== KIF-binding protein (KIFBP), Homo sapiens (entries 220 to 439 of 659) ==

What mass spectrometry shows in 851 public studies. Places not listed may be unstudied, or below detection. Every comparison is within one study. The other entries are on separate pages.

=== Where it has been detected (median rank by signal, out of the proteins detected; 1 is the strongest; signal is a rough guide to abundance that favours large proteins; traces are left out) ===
• A-498 cells; #2500 of 7400 (1 study)
• DLD-1 cells; #1900 of 4200 (8 studies, middle half 1800 to 2100)
• neurons; #2200 of 5800 (1 study)
• HFFF-TERT fibroblasts (Homo sapiens with human cytomegalovirus); #2200 of 5800 (1 study)
• mesenchymal stem cells; #2300 of 6300 (3 studies, 1600 to 2300)
• A549 cells (Homo sapiens with Influenza B virus); #2100 of 5300 (1 study)
• lentoid bodies; #2700 of 8700 (1 study)
• SW480 and SW620 cells; #1800 of 3700 (1 study)
• AML cells; #2300 of 6200 (2 studies, 2200 to 2400)
• induced neurons; #2500 of 7600 (3 studies, 1400 to 2600)
• HPAF-II cells; #2000 of 4900 (1 study)
• iPSC-derived retinal pigment epithelium; #2500 of 7600 (1 study)
• epithelial cells; #1600 of 2900 (1 study)
• keratinocytes; #1900 of 4200 (4 studies, 1200 to 2500)
• 786-O cells; #1400 of 2200 (1 study)
• cultured cancer cells; #2700 of 8300 (1 study)
• aortic endothelial cells; #2700 of 8600 (1 study)
• kidney endothelial cells; #2700 of 8500 (1 study)
• JSQ-3 cells; #1700 of 3300 (1 study)
• A549-ACE2 cells (Homo sapiens with Severe acute respiratory syndrome-related coronavirus); #2200 of 5700 (1 study)
• AC16 cells (Homo sapiens with Severe acute respiratory syndrome coronavirus 2); #2000 of 4400 (1 study)
• Ishikawa cells; #2200 of 5400 (2 studies, 2000 to 2400)
• bronchial epithelial cells (Homo sapiens with Severe acute respiratory syndrome coronavirus 2); #2200 of 5400 (1 study)
• differentiated neural progenitor cells; #2300 of 5900 (1 study)
• NB4 cells; #2300 of 6000 (1 study)
• oocytes; #1300 of 1900 (1 study)
• cortical organoids; #2100 of 4900 (3 studies, 1800 to 2500)
• MIA PaCa-2 cells; #2400 of 6100 (8 studies, middle half 2100 to 2500)
• brainstem; #1900 of 4000 (1 study)
• nasal epithelium ALI culture (Homo sapiens with Severe acute respiratory syndrome coronavirus 2); #2000 of 4300 (1 study)
• dermal microvascular endothelial cells; #2500 of 6700 (2 studies, 2400 to 2500)
• HMEC-1 cells; #1700 of 3300 (1 study)
• OE33 cells; #2000 of 4600 (2 studies, 1600 to 2500)
• lymphoma cell lines; #2900 of 9100 (1 study)
• SCC61 cells; #1700 of 3300 (1 study)
• ECRF24 cells; #1800 of 3300 (1 study)
• SH-SY5Y cells; #2600 of 7500 (12 studies, middle half 2200 to 3300)
• iPSC-derived myoblasts; #2300 of 5700 (1 study)
• LS174T cells; #2100 of 4700 (2 studies, 2000 to 2200)
• MDA-MB-415 cells; #1900 of 4000 (1 study)
• cerebellum; #1900 of 3700 (3 studies, 1600 to 2000)
• OV81.2 cells; #2600 of 7200 (1 study)
• iPSC-derived cardiomyocyte differentiation culture; #2000 of 4400 (1 study)
• BT40 cells; #2100 of 4600 (1 study)
• HMC3 cells; #2800 of 8100 (2 studies, 2300 to 3300)
• Mast97 cells; #2900 of 8700 (1 study)
• JJN-3 cells; #2900 of 8400 (1 study)
• bronchial epithelial cells (Homo sapiens with Severe acute respiratory syndrome-related coronavirus); #2300 of 5400 (1 study)
• heart left ventricle; #2600 of 6800 (2 studies, 1900 to 3200)
• H9 embryonic stem cells; #2100 of 4600 (1 study)
• limbal epithelial stem cells; #2000 of 4100 (1 study)
• NT2-D1 cells; #2200 of 4800 (1 study)
• bronchial epithelial cells; #2300 of 5500 (1 study)
• ML-2 cells; #2400 of 5800 (1 study)
• Hs 578T cells; #2400 of 5600 (2 studies, 1400 to 3300)
• glioblastoma cells; #2300 of 5400 (4 studies, 1700 to 3100)
• SW48 cells; #1800 of 3400 (1 study)
• pleura; #2400 of 5500 (1 study)
• umbilical vein endothelial cells; #2400 of 5600 (4 studies, 1600 to 3200)
• hippocampal graft (Homo sapiens with Mus musculus); #2800 of 7600 (1 study)
• Caco-2 cells (Homo sapiens with Severe acute respiratory syndrome coronavirus 2); #2300 of 5100 (4 studies, 1200 to 2600)
• SK-N-BE(2) cells; #2400 of 5600 (1 study)
• lung; #3000 of 8800 (3 studies, 1000 to 3300)
• AGS cells; #2300 of 5300 (3 studies, 2200 to 2800)
• SQ20B cells; #1800 of 3200 (1 study)
• Huh7 cells (Homo sapiens with Severe acute respiratory syndrome coronavirus 2); #2500 of 5900 (2 studies, 2400 to 2600)
• Expi293F cells; #1900 of 3400 (1 study)
• RS4;11 cells; #2500 of 5800 (1 study)
• HT-29 cells; #3000 of 8300 (4 studies, 740 to 3400)
• Huh7 cells; #2800 of 7400 (8 studies, middle half 2400 to 3500)
• MM.1S cells; #2400 of 5600 (8 studies, middle half 2100 to 2800)
• patient-derived glioblastoma cells; #2100 of 4100 (1 study)
• HT-1080 cells; #2300 of 5000 (5 studies, 1700 to 3100)
• liver endothelial cells; #3000 of 8400 (1 study)
• iPSC-derived midbrain dopaminergic neurons; #2700 of 6800 (2 studies, 2200 to 3200)
• bone marrow mesenchymal progenitor cells; #1900 of 3500 (1 study)
• brain; #2300 of 5100 (3 studies, 1200 to 2400)
• A549 cells (Homo sapiens with Human adenovirus C serotype 5); #2500 of 5600 (1 study)
• kidney; #2600 of 6400 (1 study)
• podocytes; #1800 of 2900 (1 study)
• neural stem cell spheroids; #1700 of 2600 (1 study)
• MCF7-TR cells; #1900 of 3100 (1 study)
• colon cancer cells; #2600 of 6100 (1 study)
• SW1990 cells; #2800 of 7000 (1 study)
• ACHN cells; #1900 of 3400 (1 study)
• SiHa cells (Homo sapiens with Human papillomavirus type 16); #2100 of 3900 (1 study)
• skin organoid epidermis; #2800 of 7100 (1 study)
• KG-1 cells; #2600 of 6000 (1 study)
• H1299 cells; #2900 of 7500 (2 studies, 2400 to 3300)
• HCC1937 cells; #2100 of 4100 (1 study)
• iPSC-derived neurons; #2700 of 6800 (6 studies, 2100 to 3300)
• MAST109 cells; #3100 of 8700 (1 study)
• microglia; #2800 of 7200 (1 study)
• CaOV3 cells; #2400 of 5000 (1 study)
• iPSC-derived cardiomyocytes; #2700 of 6500 (3 studies, 1500 to 3800)
• HUVEC; #2700 of 6500 (5 studies, 1500 to 2800)
• OCI-AML2 cells; #2200 of 4400 (2 studies, 1600 to 2800)
• iPSC-derived astrocytes; #2800 of 6900 (2 studies, 2500 to 3100)
• IGROV1 cells; #2400 of 5200 (1 study)
• QH cells; #2000 of 3500 (1 study)
• Ewing sarcoma xenograft tumors (Homo sapiens with Mus musculus); #2500 of 5600 (1 study)
• BE(2)-C cells; #2500 of 5400 (2 studies, 2400 to 2600)
• blood outgrowth endothelial cells; #3100 of 8300 (1 study)
• OVCAR-3 cells; #3200 of 8700 (2 studies, 2600 to 3700)
• Tig120 fibroblasts; #2000 of 3500 (1 study)
• HBEC3-KT cells; #2300 of 4600 (1 study)
• Huh7 cells (Homo sapiens with SARS coronavirus); #2700 of 6500 (1 study)
• myoblasts; #2000 of 3400 (1 study)
• SU.86.86 cells; #3000 of 7900 (1 study)
• 2102Ep cells; #1900 of 3200 (1 study)
• A375 cells; #2700 of 6200 (10 studies, middle half 2600 to 3300)
• SUIT-2 cells; #1700 of 2500 (1 study)
• HFF-1 cells; #2500 of 5400 (3 studies, 2100 to 3800)
• thoracic aorta; #2800 of 6800 (1 study)
• A549 cells (Homo sapiens with Severe acute respiratory syndrome coronavirus 2); #2200 of 4100 (4 studies, 760 to 2500)
• HepG2 cells; #2900 of 7000 (16 studies, middle half 2500 to 3500)
• gingival fibroblasts (Homo sapiens with Human alphaherpesvirus 1); #2500 of 5200 (1 study)
• NCI-H929 cells; #3200 of 8500 (1 study)
• U1 cells (Homo sapiens with Human immunodeficiency virus 1); #2800 of 6400 (1 study)
• BT-20 cells; #3100 of 8100 (1 study)
• medulloblastoma tumor; #3200 of 8300 (1 study)
• H441 cells; #3100 of 7700 (2 studies, 2700 to 3500)
• premotor cortex; #2100 of 3700 (1 study)
• iPSC-derived cardiac cells; #2900 of 6800 (1 study)
• K562 cells; #2800 of 6200 (17 studies, middle half 2100 to 3200)
• glioblastoma stem cells; #2100 of 3400 (1 study)
• U-937 cells; #2800 of 6400 (3 studies, 2400 to 3100)
• organotypic epidermis; #2900 of 6700 (1 study)
• valve interstitial cells; #3100 of 7600 (1 study)
• MEL202 R625G-DEG cells; #3100 of 7900 (1 study)
• OCI-AML5 cells; #2700 of 5900 (1 study)
• myoblasts (Homo sapiens with Zika virus); #2000 of 3300 (1 study)
• endothelial colony forming cells; #3200 of 8300 (1 study)
• adipose-derived stem cells; #2000 of 3100 (1 study)
• Patu-T cells; #1900 of 2800 (1 study)
• HL-60 cells; #2700 of 5700 (3 studies, 2400 to 2900)
• OVSAHO cells; #2500 of 5000 (1 study)
• skin; #2500 of 5000 (2 studies, 2000 to 3100)
• Kasumi-1 cells; #2500 of 5000 (2 studies, 2500 to 2600)
• iPS cells; #2400 of 4300 (3 studies, 2100 to 2800)
• urothelial tumoroids; #2200 of 3800 (1 study)
• SW480 cells; #3000 of 6900 (7 studies, 1400 to 4000)
• KARPAS-45 cells; #2100 of 3400 (1 study)
• neural stem cells; #3300 of 8400 (2 studies, 2700 to 4000)
• DKFZ-BT66 cells; #2700 of 5700 (1 study)
• A2780 cells; #3100 of 7300 (3 studies, 3100 to 3300)
• monocyte-derived mature dendritic cells (Homo sapiens with Human alphaherpesvirus 1); #2300 of 3900 (1 study)
• white matter; #2600 of 5200 (2 studies, 2300 to 3000)
• cholangiocytes; #3200 of 7500 (1 study)
• mature monocyte-derived dendritic cells; #2300 of 3800 (1 study)
• myocardium; #2800 of 6000 (1 study)
• NLF cells; #2200 of 3600 (1 study)
• KGN cells; #2400 of 4100 (3 studies, 2300 to 2400)
• pericytes; #3000 of 6500 (1 study)
• SKM-1 cells; #2900 of 6000 (1 study)
• EOL-1 cells; #2800 of 5900 (1 study)
• breast tumor; #2800 of 5800 (2 studies, 2800 to 2900)
• DKFZ-BT40 cells; #2800 of 5600 (1 study)
• MV4-11 cells; #2900 of 6000 (3 studies, 2700 to 4300)
• colon organoids; #2700 of 5400 (2 studies, 2100 to 3400)
• SW1463 cells; #3500 of 8600 (1 study)
• hESC-derived organoids; #3200 of 7200 (1 study)
• Jurkat cells; #3000 of 6500 (11 studies, middle half 2400 to 3600)
• JeKo-1 cells; #2800 of 5500 (1 study)
• tumor; #3000 of 6200 (1 study)
• temporal cortex; #2600 of 4800 (2 studies, 2500 to 2800)
• iPSC-derived endothelial cells; #3100 of 6700 (1 study)
• monocyte-derived macrophages; #2900 of 5800 (3 studies, 2600 to 2900)
• trophoblast stem cells; #2700 of 5200 (2 studies, 2600 to 2900)
• monocyte-derived mature dendritic cells (Homo sapiens with Human alphaherpesvirus 2); #2400 of 3900 (1 study)
• gastric cancer cell lines; #3300 of 7500 (1 study)
• MM6 cells; #2900 of 5900 (1 study)
• HEK293T cells (Homo sapiens with Severe acute respiratory syndrome coronavirus 2); #2800 of 5200 (1 study)
• left ventricle; #2900 of 5600 (4 studies, 2200 to 4200)
• AsPC-1 cells; #2800 of 5300 (2 studies, 2100 to 3400)
• prostate cancer organoids; #3200 of 7100 (1 study)
• MOLM-13 cells; #3300 of 7600 (2 studies, 3000 to 3600)
• bone marrow mesenchymal stromal cells; #2900 of 5800 (1 study)
• pluripotent stem cell-derived neurons; #2400 of 4100 (1 study)
• UT-7 cells; #2900 of 5900 (1 study)
• parietal cortex; #2300 of 3700 (1 study)
• RCC4 cells; #3100 of 6300 (1 study)
• pancreatic tumor; #3500 of 8200 (2 studies, 3300 to 3700)
• hippocampus; #2700 of 4800 (3 studies, 2400 to 3100)
• 143B cells; #2600 of 4500 (1 study)
• SD-1 cells; #2900 of 5700 (1 study)
• synovial fibroblasts; #3000 of 6000 (1 study)
• WM239A cells; #3300 of 7200 (1 study)
• occipital cortex; #2400 of 3800 (1 study)
• synovial membrane; #3200 of 7000 (1 study)
• PLB-985 cells; #3000 of 5900 (1 study)
• iPSC-derived microglia; #3200 of 6700 (2 studies, 2800 to 3500)
• ovarian tumor; #3300 of 7300 (3 studies, 3300 to 3900)
• lung tumor; #3200 of 6800 (2 studies, 2500 to 4000)
• T cells; #2700 of 4800 (2 studies, 2400 to 3000)
• OCI-AML3 cells; #2600 of 4300 (3 studies, 2300 to 2800)
• Huh7 xenograft tumor (Homo sapiens with Mus musculus); #2600 of 4400 (1 study)
• Ramos cells; #3200 of 6700 (2 studies, 3100 to 3300)
• HFF-1 cells (Homo sapiens with Human betaherpesvirus 5); #2800 of 5100 (1 study)
• Purkinje cells; #2300 of 3400 (1 study)
• naive pluripotent stem cells; #2600 of 4300 (1 study)
• right atrium; #2900 of 5200 (2 studies, 2300 to 3400)
• esophagus; #3100 of 6000 (1 study)
• KG-1a cells; #3000 of 6000 (1 study)
• HUVEC-CS cells; #3000 of 5900 (1 study)
• THP-1 cells; #3100 of 6100 (8 studies, middle half 2600 to 3700)
• interventricular septum; #2900 of 5400 (1 study)
• N/TERT-1 keratinocytes; #3300 of 6900 (1 study)
• pericytes (Homo sapiens with Human immunodeficiency virus 1 with Severe acute respiratory syndrome coronavirus 2); #3200 of 6500 (1 study)
• SK-N-SH cells (Homo sapiens with Severe acute respiratory syndrome coronavirus 2); #2700 of 4600 (1 study)
• stem cell-derived islets; #2800 of 4700 (1 study)
• HSMM-C3 cells; #2600 of 4100 (1 study)
• A431/CCKBR cells; #2400 of 3500 (1 study)
• Capan-2 cells; #2800 of 4900 (1 study)
• monocyte-derived mature dendritic cells; #2500 of 3900 (1 study)
• pericytes (Homo sapiens with Severe acute respiratory syndrome coronavirus 2); #3300 of 6500 (1 study)
• KBM-7 cells; #3500 of 7500 (1 study)
• medulloblastoma; #3600 of 7700 (2 studies, 3100 to 4000)
• CuFi-5 cells; #2500 of 3700 (1 study)
• heart; #2600 of 4200 (1 study)